PE P-18:1_22:4

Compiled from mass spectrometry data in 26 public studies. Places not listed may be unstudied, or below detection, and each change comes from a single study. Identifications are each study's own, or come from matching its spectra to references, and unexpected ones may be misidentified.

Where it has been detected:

blood plasma (Homo sapiens)	3 studies
blood plasma (Mus musculus)	3 studies
liver (Mus musculus)	3 studies
1771 cells (Canis lupus familiaris)	1 study
17CM98 cells (Canis lupus familiaris)	1 study
Abram cells (Canis lupus familiaris)	1 study
Angus cells (Canis lupus familiaris)	1 study
Bliley cells (Canis lupus familiaris)	1 study
C2 cells (Canis lupus familiaris)	1 study
CML10C2 cells (Canis lupus familiaris)	1 study
CML6M cells (Canis lupus familiaris)	1 study
CMT12 cells (Canis lupus familiaris)	1 study
CMT27 cells (Canis lupus familiaris)	1 study
CTAC cells (Canis lupus familiaris)	1 study
Cindy-HSA cells (Canis lupus familiaris)	1 study
D17 cells (Canis lupus familiaris)	1 study
DH82 cells (Canis lupus familiaris)	1 study
Den-HSA cells (Canis lupus familiaris)	1 study
Gracie cells (Canis lupus familiaris)	1 study
HMPOS cells (Canis lupus familiaris)	1 study
Jones cells (Canis lupus familiaris)	1 study
Kinsey cells (Canis lupus familiaris)	1 study
McKinley cells (Canis lupus familiaris)	1 study
Moresco cells (Canis lupus familiaris)	1 study
Nike cells (Canis lupus familiaris)	1 study
OS24 cells (Canis lupus familiaris)	1 study
OSA8 cells (Canis lupus familiaris)	1 study
PARKS cells (Canis lupus familiaris)	1 study
SB cells (Canis lupus familiaris)	1 study
STSA-1 cells (Canis lupus familiaris)	1 study
Tyler1 cells (Canis lupus familiaris)	1 study
Tyler2 cells (Canis lupus familiaris)	1 study
Yamane cells (Canis lupus familiaris)	1 study
dedifferentiated liposarcoma cells (Homo sapiens)	1 study
subcutaneous adipose tissue (Homo sapiens)	1 study
visceral adipose tissue (Homo sapiens)	1 study
superior frontal grey matter (Homo sapiens)	1 study
superior frontal white matter (Homo sapiens)	1 study
superior parietal grey matter (Homo sapiens)	1 study
superior parietal white matter (Homo sapiens)	1 study
U2OS cells (Homo sapiens)	1 study
MCF-7 cells (Homo sapiens)	1 study
T-47D cells (Homo sapiens)	1 study
A549 cells (Homo sapiens)	1 study
MIA PaCa-2 cells (Homo sapiens)	1 study
HT-1080 cells (Homo sapiens)	1 study
adrenal gland (Mus musculus)	1 study
heart (Mus musculus)	1 study
bone marrow-derived macrophages (Mus musculus)	1 study
embryonic fibroblasts (Mus musculus)	1 study
heart ventricle (Mus musculus)	1 study
liver tumor (Mus musculus)	1 study
mPDAC1 cells (Mus musculus)	1 study
pancreatic cancer cells (Mus musculus)	1 study
brain (Mus musculus)	1 study
spleen (Myotis lucifugus)	1 study
spleen (Myotis lucifugus with Pseudogymnoascus destructans)	1 study
white adipose tissue (Myotis lucifugus)	1 study

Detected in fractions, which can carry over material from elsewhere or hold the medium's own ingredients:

skeletal muscle, mitochondria (Homo sapiens)	1 study
kidney cortex, mitochondria (Rattus norvegicus)	1 study

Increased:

ventricles of 26-week-old female mice | dilated cardiomyopathy vs non-transgenic, both on standard chow | 4.3-fold (n=8)
ventricles of 26-week-old male mice | dilated cardiomyopathy vs non-transgenic, both on standard chow | 3.4-fold (n=7)
liver of adult male mice | chronic 10% CCl4 vs olive oil control | 1.6-fold (n=6)
human MCF-7 breast cancer cells | palbociclib (200 nM, 7 days) vs DMSO | 1.7-fold (n=4)
human MCF-7 breast cancer cells | giredestrant plus palbociclib (7 days) vs DMSO | 2.2-fold (n=4)
KrasG12D; Trp53-null mouse pancreatic ductal adenocarcinoma cells (mPDAC1) cultured in RPMI-1640 | lipid-depleted vs lipid-replete serum, in RPMI | 1.9-fold (n=3)
KrasG12D; Trp53-null mouse pancreatic ductal adenocarcinoma cells (mPDAC1) cultured in TIFM supplemented with 1.149 mM arginine vs KrasG12D; Trp53-null mouse pancreatic ductal adenocarcinoma cells (mPDAC1) cultured in TIFM | arginine supplementation (1.149 mM) vs none, in TIFM with lipid-replete serum | 1.9-fold (n=3)
human T-47D breast cancer cells | giredestrant (1 nM, 7 days) vs DMSO | 1.6-fold (n=4)
human T-47D breast cancer cells | giredestrant plus palbociclib (7 days) vs DMSO | 1.9-fold (n=4)

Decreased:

blood plasma of 26-week-old female mice | alkylglycerol diet vs standard chow, in dilated cardiomyopathy | 2.2-fold (n=7)
blood plasma of 26-week-old female mice | alkylglycerol diet vs standard chow, in non-transgenic mice | 2.2-fold (n=11)
blood plasma of 26-week-old male mice | alkylglycerol diet vs standard chow, in dilated cardiomyopathy | 1.9-fold (n=8)
bone marrow-derived macrophages from male C57BL/6J mice | TLR4 ligand (48 h) vs no ligand, both preloaded with acetylated LDL | 2.6-fold (n=4)
bone marrow-derived macrophages from C57BL/6J mice, IFNAR knockout | TLR4 ligand plus interferon-gamma vs untreated, in IFNAR knockout cells | 3.3-fold (n=4)
ventricles of 26-week-old male mice | alkylglycerol diet vs standard chow, in dilated cardiomyopathy | 1.7-fold (n=8)
mouse pancreatic ductal adenocarcinoma mPDAC1 cells cultured in RPMI | alpha-eleostearic acid (50 uM, 24 h) vs vehicle, in RPMI | 1.5-fold (n=3)